GORASP2 – Golgi reassembly-stacking protein 2 in Homo sapiens (entries 1 to 242 of 970)

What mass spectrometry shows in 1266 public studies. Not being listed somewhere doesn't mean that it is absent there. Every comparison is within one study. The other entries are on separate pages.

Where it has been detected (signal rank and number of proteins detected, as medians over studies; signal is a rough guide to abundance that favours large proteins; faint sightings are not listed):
- MUTZ-3 cells [no. 180 of 4200 (1 study)]
- valve interstitial cells [no. 390 of 7600 (1 study)]
- cultured adipocytes [no. 380 of 6000 (1 study)]
- mammary xenograft tumor (Homo sapiens with Mus musculus) [no. 510 of 8100 (1 study)]
- iPSC-derived retinal pigment epithelium [no. 520 of 7600 (1 study)]
- jejunal mucosa [no. 560 of 6400 (1 study)]
- articular chondrocytes [no. 600 of 7200 (1 study)]
- jejunal enterocytes [no. 560 of 6200 (1 study)]
- H441 cells [no. 630 of 7600 (3 studies, 320 to 960)]
- jejunal enteroids [no. 600 of 6700 (1 study)]
- NCI-H660 cells [no. 740 of 9500 (1 study)]
- IMR-90 cells [no. 720 of 7500 (1 study)]
- MCF7-TR cells [no. 300 of 1300 (1 study)]
- bone marrow plasma cells [no. 650 of 4900 (2 studies, 460 to 840)]
- 1321N1 cells [no. 980 of 11000 (1 study)]
- Merkel cell carcinoma xenograft tumor (Homo sapiens with Mus musculus) [no. 990 of 11000 (1 study)]
- Calu-3 cells [no. 840 of 7400 (2 studies, 540 to 1100)]
- EBC-1 cells [no. 690 of 5000 (2 studies, 580 to 800)]
- NCI-H929 cells [no. 910 of 8500 (1 study)]
- colon goblet cells [no. 840 of 6800 (1 study)]
- KM12C cells [no. 850 of 6800 (1 study)]
- SK-MEL-2 cells [no. 930 of 8000 (1 study)]
- lymphoma cell lines [no. 990 of 9100 (1 study)]
- prostate cancer organoids [no. 880 of 7100 (1 study)]
- pheochromocytoma cells [no. 650 of 3600 (1 study)]
- A-498 cells [no. 810 of 5300 (2 studies, 740 to 880)]
- Huh7 cells (Homo sapiens with Dengue virus) [no. 480 of 1800 (1 study)]
- Calu-3 cells (Homo sapiens with Severe acute respiratory syndrome coronavirus 2) [no. 980 of 7400 (4 studies, 700 to 2200)]
- hESC-derived organoids [no. 970 of 7200 (1 study)]
- iPSC-derived endothelial cells [no. 940 of 6700 (1 study)]
- HMC3 cells [no. 1000 of 8100 (2 studies)]
- SK-MEL-147 cells [no. 1000 of 8000 (1 study)]
- neural stem cells [no. 1100 of 8400 (2 studies, 940 to 1200)]
- AC16 cells [no. 950 of 6500 (2 studies, 740 to 1200)]
- Huh7 cells [no. 1000 of 7000 (12 studies, middle half 870 to 1500)]
- prostate [no. 820 of 4700 (2 studies, 590 to 1000)]
- cartilage chondrocytes [no. 670 of 3100 (1 study)]
- ME-1 cells [no. 920 of 5800 (1 study)]
- pericytes (Homo sapiens with Severe acute respiratory syndrome coronavirus 2) [no. 980 of 6500 (1 study)]
- gastric cancer cell lines [no. 1100 of 7500 (1 study)]
- LPS141 cells [no. 1100 of 8200 (1 study)]
- glioma stem cells [no. 1000 of 7000 (3 studies, 840 to 1300)]
- HepG2 cells [no. 970 of 6000 (20 studies, middle half 780 to 1300)]
- bronchial epithelial cells [no. 760 of 3700 (3 studies, 590 to 1300)]
- BT-20 cells [no. 1100 of 8100 (1 study)]
- SK-MEL-28 cells [no. 1100 of 7000 (2 studies, 1000 to 1100)]
- skeletal muscle myotubes [no. 750 of 3400 (2 studies, 710 to 790)]
- OPM-2 cells [no. 1200 of 8100 (1 study)]
- HFF-1 cells (Homo sapiens with Human betaherpesvirus 5) [no. 920 of 5100 (1 study)]
- cytotrophoblast progenitor cells [no. 700 of 2900 (1 study)]
- myoblasts [no. 760 of 3400 (1 study)]
- astrocytes (Homo sapiens with Human immunodeficiency virus 1 with Severe acute respiratory syndrome coronavirus 2) [no. 980 of 5600 (1 study)]
- myoblasts (Homo sapiens with Zika virus) [no. 750 of 3300 (1 study)]
- Hs 578T cells [no. 980 of 5600 (2 studies, 800 to 1200)]
- astrocytes (Homo sapiens with Severe acute respiratory syndrome coronavirus 2) [no. 980 of 5600 (1 study)]
- U251 cells [no. 970 of 5400 (3 studies, 650 to 1700)]
- aortic endothelial cells [no. 1000 of 6100 (2 studies, 650 to 1400)]
- stem cell-derived islets [no. 910 of 4700 (1 study)]
- ABC-1 cells [no. 770 of 3300 (1 study)]
- SEM cells [no. 1200 of 8100 (1 study)]
- A431 cells [no. 1100 of 6200 (4 studies, 900 to 1200)]
- pericytes (Homo sapiens with Human immunodeficiency virus 1 with Severe acute respiratory syndrome coronavirus 2) [no. 1100 of 6500 (1 study)]
- Flp-In 293 cells [no. 1200 of 7700 (1 study)]
- ovarian tumor [no. 1200 of 7300 (3 studies, 930 to 1500)]
- placenta [no. 550 of 1600 (1 study)]
- HMy2.C1R cells [no. 1200 of 7700 (1 study)]
- RD cells [no. 1200 of 7700 (2 studies, 1000 to 1400)]
- AMO-1 cells [no. 990 of 5300 (1 study)]
- Huh7 cells (Homo sapiens with Poliovirus) [no. 580 of 1800 (1 study)]
- NCI-H2030 cells [no. 1100 of 6500 (2 studies)]
- LGG275 astrocytoma cells [no. 1000 of 5300 (1 study)]
- colon cancer cells [no. 1100 of 6100 (1 study)]
- RH36 cells [no. 920 of 4300 (1 study)]
- Ewing sarcoma cells [no. 1200 of 7300 (1 study)]
- liver endothelial cells [no. 1300 of 8400 (1 study)]
- SKOV3-IP1 cells [no. 1100 of 6300 (1 study)]
- Huh7 cells (Homo sapiens with Zika virus) [no. 610 of 1800 (1 study)]
- SD-1 cells [no. 1100 of 5700 (1 study)]
- Panc 10.05 cells [no. 1100 of 5500 (1 study)]
- U-87 MG cells [no. 1000 of 5200 (4 studies, 360 to 1500)]
- urinary bladder [no. 810 of 3100 (2 studies, 580 to 1000)]
- T cells [no. 840 of 3300 (4 studies, 420 to 1700)]
- cholangiocytes [no. 1300 of 7500 (1 study)]
- SW620 cells [no. 1200 of 6500 (5 studies, 820 to 1700)]
- tumor [no. 1200 of 6200 (1 study)]
- hepatic stellate cells [no. 1200 of 6400 (1 study)]
- WI-38 cells [no. 740 of 2500 (1 study)]
- mature monocyte-derived dendritic cells [no. 910 of 3800 (1 study)]
- SNU-475 cells [no. 480 of 1000 (1 study)]
- BLM cells [no. 1300 of 7700 (1 study)]
- bone marrow mesenchymal progenitor cells [no. 880 of 3500 (1 study)]
- LS180 cells [no. 1600 of 11000 (1 study)]
- exocrine pancreas [no. 1100 of 5800 (2 studies, 640 to 1600)]
- COR-L24 cells [no. 1400 of 8500 (1 study)]
- SET-2 cells [no. 1200 of 5900 (1 study)]
- oral squamous cell carcinoma tissue [no. 620 of 1700 (1 study)]
- skin mast cells [no. 820 of 2900 (1 study)]
- SNU-387 cells [no. 1200 of 6300 (2 studies, 760 to 1700)]
- tumor interstitial fluid [no. 720 of 2200 (1 study)]
- PC-3 cells [no. 1200 of 5800 (10 studies, middle half 870 to 1400)]
- blood outgrowth endothelial cells [no. 1400 of 8300 (1 study)]
- HEL92.1.7 cells [no. 1200 of 5800 (1 study)]
- 451Lu cells [no. 970 of 4000 (1 study)]
- T-ALL cells [no. 1300 of 7500 (1 study)]
- TT cells [no. 1400 of 8100 (1 study)]
- HepAD38 cells [no. 1000 of 4400 (1 study)]
- Huh7 cells (Homo sapiens with SARS coronavirus) [no. 1200 of 6500 (1 study)]
- telencephalic organoids [no. 1200 of 5900 (1 study)]
- cardiac endothelial cells [no. 1400 of 8400 (1 study)]
- MRC-5 cells (Homo sapiens with Simian adenovirus Y25 with Severe acute respiratory syndrome coronavirus 2) [no. 1200 of 5900 (1 study)]
- SK-OV-3 cells [no. 980 of 3900 (5 studies, 350 to 1700)]
- skin organoid epidermis [no. 1300 of 7100 (1 study)]
- brain endothelial cells [no. 1400 of 8500 (1 study)]
- H1299 cells [no. 1300 of 7300 (3 studies, 860 to 1700)]
- mature monocyte-derived dendritic cells (Homo sapiens with human herpesvirus 1) [no. 970 of 3800 (1 study)]
- HEK293 Flp-In cells [no. 1500 of 8400 (1 study)]
- MNT-1 cells [no. 1200 of 5800 (2 studies, 900 to 1500)]
- ARPE-19 cells [no. 1300 of 6600 (2 studies, 1200 to 1300)]
- CD4+ T cells [no. 1400 of 7700 (3 studies, 970 to 1800)]
- Caco-2 cells [no. 1100 of 4900 (6 studies, 790 to 2500)]
- HMEC-1 cells [no. 930 of 3300 (1 study)]
- lung endothelial cells [no. 1500 of 8500 (1 study)]
- kidney endothelial cells [no. 1500 of 8500 (1 study)]
- adipose-derived stem cells [no. 900 of 3100 (1 study)]
- dermal fibroblasts [no. 1200 of 5300 (10 studies, middle half 920 to 1600)]
- SW480 and SW620 cells [no. 980 of 3700 (1 study)]
- dermal lymphatic endothelial cells [no. 1100 of 4600 (1 study)]
- MEG-01 cells [no. 1400 of 7300 (2 studies, 1200 to 1600)]
- NB1 cells [no. 1500 of 8300 (2 studies, 1300 to 1600)]
- monocyte-derived mature dendritic cells [no. 1000 of 3900 (1 study)]
- pluripotent stem cells [no. 1200 of 5600 (1 study)]
- RT-112 cells [no. 830 of 2600 (2 studies, 380 to 1300)]
- lung tumor [no. 1100 of 4700 (5 studies, 780 to 1300)]
- leukemic stem/progenitor cells [no. 1500 of 7800 (1 study)]
- HFFF-TERT fibroblasts (Homo sapiens with Human betaherpesvirus 5) [no. 1400 of 7000 (2 studies, 890 to 1900)]
- bronchial epithelial cells (Homo sapiens with Severe acute respiratory syndrome-related coronavirus) [no. 1200 of 5400 (1 study)]
- HBLAK cells [no. 810 of 2400 (1 study)]
- iPSC-derived cardiomyocytes [no. 1300 of 6100 (6 studies, 1200 to 2100)]
- SNU-C5 cells (Homo sapiens with Escherichia coli) [no. 1600 of 9100 (1 study)]
- SK-HEP-1 cells [no. 1000 of 3600 (1 study)]
- bronchial epithelial cells (Homo sapiens with Severe acute respiratory syndrome coronavirus 2) [no. 1200 of 5400 (1 study)]
- MFM223 and MDA-MB-231 cells [no. 1400 of 6900 (1 study)]
- intestinal organoid monolayers (Homo sapiens with microbial community) [no. 1300 of 6300 (1 study)]
- glioblastoma stem cells [no. 980 of 3400 (1 study)]
- pericytes [no. 1400 of 6500 (1 study)]
- RS4;11 cells [no. 1300 of 5800 (1 study)]
- H4 neuroglioma cells [no. 990 of 3500 (1 study)]
- monocyte-derived mature dendritic cells (Homo sapiens with Human alphaherpesvirus 1) [no. 1100 of 3900 (1 study)]
- NT2-D1 cells [no. 1200 of 4800 (1 study)]
- mature monocyte-derived dendritic cells (Homo sapiens with human herpesvirus 2) [no. 1000 of 3800 (1 study)]
- SW480 cells [no. 1400 of 6700 (8 studies, middle half 980 to 1900)]
- adipose tissue mast cells [no. 930 of 3000 (1 study)]
- HCT-15 cells [no. 1300 of 5900 (2 studies, 1200 to 1400)]
- LP-1 cells [no. 1600 of 8100 (1 study)]
- MCF-7 cells [no. 1200 of 4600 (32 studies, middle half 880 to 1700)]
- pancreatic tumor [no. 1200 of 5100 (4 studies, 470 to 1300)]
- JJN-3 cells [no. 1600 of 8400 (1 study)]
- intrahepatic cholangiocarcinoma cell lines [no. 890 of 2700 (1 study)]
- HGEK-16 gingival keratinocytes (Homo sapiens with Aggregatibacter aphrophilus) [no. 1000 of 3300 (1 study)]
- interventricular septum [no. 1300 of 5400 (1 study)]
- SNU-C5 cells [no. 1500 of 8000 (1 study)]
- hTERT RPE-1 cells [no. 1500 of 7100 (3 studies, 970 to 2100)]
- colorectal adenoma [no. 1300 of 5200 (2 studies, 920 to 1600)]
- U1 cells (Homo sapiens with Human immunodeficiency virus 1) [no. 1400 of 6400 (1 study)]
- pancreas [no. 1000 of 3600 (6 studies, 730 to 1700)]
- PL-21 cells [no. 1300 of 5700 (1 study)]
- KM12SM cells [no. 1400 of 6700 (1 study)]
- HUVEC [no. 1400 of 6000 (7 studies, 490 to 1600)]
- kidney tubular epithelial cells [no. 1700 of 9200 (1 study)]
- KG-1 cells [no. 1400 of 6000 (1 study)]
- BJ-5ta cells [no. 1400 of 6400 (1 study)]
- pancreatic neuroendocrine neoplasm [no. 1500 of 7000 (1 study)]
- microglia [no. 1500 of 7200 (1 study)]
- Mono-Mac-6 cells [no. 1400 of 6000 (1 study)]
- MelJuSo cells [no. 1400 of 6700 (1 study)]
- UT-7 cells [no. 1400 of 5900 (1 study)]
- A549 cells (Homo sapiens with Human adenovirus C serotype 5) [no. 1300 of 5600 (1 study)]
- synovial fibroblasts [no. 1100 of 4100 (2 studies, 1000 to 1200)]
- neural progenitor cells [no. 1500 of 7300 (3 studies, 1200 to 2200)]
- ACHN cells [no. 1000 of 3400 (1 study)]
- Huh7 cells (Homo sapiens with Severe acute respiratory syndrome coronavirus 2) [no. 1400 of 5900 (2 studies, 1300 to 1400)]
- tonsil [no. 1100 of 3600 (2 studies, 720 to 1400)]
- trophectoderm stem cells [no. 980 of 3000 (1 study)]
- SaOS-2 cells [no. 1300 of 5400 (2 studies, 1200 to 1500)]
- WM239A cells [no. 1500 of 7200 (1 study)]
- BeWo b30 cells [no. 1100 of 4000 (1 study)]
- HGEK-16 gingival keratinocytes (Homo sapiens with Aggregatibacter aphrophilus with Aggregatibacter actinomycetemcomitans) [no. 1000 of 3300 (1 study)]
- umbilical vein endothelial cells [no. 1300 of 5400 (5 studies, 1000 to 2300)]
- pluripotent stem cell-derived neurons [no. 1100 of 4100 (1 study)]
- KG-1a cells [no. 1400 of 6000 (1 study)]
- pancreatic stellate cells [no. 1200 of 4200 (1 study)]
- HPNE cells [no. 1300 of 4900 (1 study)]
- tear fluid and conjunctival cells [no. 600 of 1100 (1 study)]
- SIG-M5 cells [no. 1400 of 5800 (1 study)]
- MRC-5 cells [no. 1200 of 4700 (2 studies, 1200 to 1300)]
- spleen [no. 1000 of 3200 (1 study)]
- Ramos cells [no. 1200 of 4500 (5 studies, 870 to 1700)]
- LS1034 cells [no. 1600 of 7900 (1 study)]
- 293T cells (Homo sapiens with Severe acute respiratory syndrome coronavirus 2) [no. 1600 of 7600 (1 study)]
- paraganglioma [no. 1100 of 3500 (1 study)]
- HPAF-II cells [no. 1100 of 3800 (2 studies, 1000 to 1200)]
- LNCaP cells [no. 1400 of 6100 (6 studies, 630 to 2100)]
- HGEK-16 gingival keratinocytes (Homo sapiens with Aggregatibacter actinomycetemcomitans) [no. 1100 of 3300 (1 study)]
- HEL cells [no. 1400 of 5500 (1 study)]
- neural retina [no. 520 of 810 (1 study)]
- HFFF-TERT fibroblasts [no. 1500 of 6900 (2 studies, 1500 to 1600)]
- pancreatic duct-like organoids [no. 1300 of 5200 (2 studies, 1100 to 1500)]
- monocyte-derived mature dendritic cells (Homo sapiens with Human alphaherpesvirus 2) [no. 1200 of 3900 (1 study)]
- BT-474 cells [no. 1400 of 5800 (4 studies, 1200 to 1700)]
- epidermis of skin equivalent [no. 1100 of 3700 (1 study)]
- thyroid [no. 820 of 1900 (1 study)]
- A549 cells (Homo sapiens with Influenza A virus) [no. 1600 of 7100 (4 studies, 1100 to 2100)]
- Hep3B2.1-7 cells [no. 1500 of 6600 (1 study)]
- Caco-2 cells (Homo sapiens with Severe acute respiratory syndrome coronavirus 2) [no. 1300 of 5100 (4 studies, 840 to 1800)]
- HAP1 cells [no. 1600 of 7000 (12 studies, middle half 1300 to 1800)]
- proximal tubular epithelial cells [no. 1500 of 6400 (1 study)]
- UPMM2 cells [no. 1000 of 3000 (1 study)]
- A431/CCKBR cells [no. 1100 of 3500 (1 study)]
- KGN cells [no. 1200 of 4100 (3 studies, 1100 to 1300)]
- SW48 cells [no. 1100 of 3400 (1 study)]
- NT2 cells [no. 1500 of 6100 (2 studies, 1000 to 1900)]
- bone marrow mesenchymal stromal cells [no. 1300 of 4800 (2 studies, 1000 to 1600)]
- adrenal gland [no. 1500 of 6300 (3 studies, 1200 to 1600)]
- ML-2 cells [no. 1400 of 5800 (1 study)]
- PLB-985 cells [no. 1500 of 5900 (1 study)]
- DLD-1 cells [no. 1200 of 4200 (8 studies, middle half 1200 to 1600)]
- HGEK-16 gingival keratinocytes [no. 1100 of 3100 (1 study)]
- melanoma tumor [no. 990 of 2700 (1 study)]
- CHME3 cells [no. 1200 of 3800 (1 study)]
- hCMEC/D3 cells [no. 1400 of 5500 (2 studies, 1000 to 1800)]
- HFFF-TERT fibroblasts (Homo sapiens with Vaccinia virus) [no. 1600 of 6900 (2 studies, 1500 to 1700)]
- HBEC3-KT cells [no. 1300 of 4600 (1 study)]
- MDA-MB-468 cells [no. 1400 of 5600 (5 studies, 1100 to 2100)]
- A549-ACE2 cells (Homo sapiens with Severe acute respiratory syndrome-related coronavirus) [no. 1500 of 5700 (1 study)]
- Huh-7 Lunet cells [no. 1000 of 2700 (1 study)]
- mesenchymal stem cells [no. 1500 of 6300 (3 studies, 1100 to 2200)]
- RCC4 cells [no. 1500 of 6300 (1 study)]
- myotubes [no. 1200 of 3700 (2 studies, 770 to 1600)]
- double-positive cells [no. 1500 of 5800 (1 study)]
- Tig120 fibroblasts [no. 1100 of 3500 (1 study)]
- K562 cells [no. 1500 of 5900 (24 studies, middle half 1100 to 2100)]
- coronary artery endothelial cells [no. 1200 of 3900 (4 studies, 1000 to 3000)]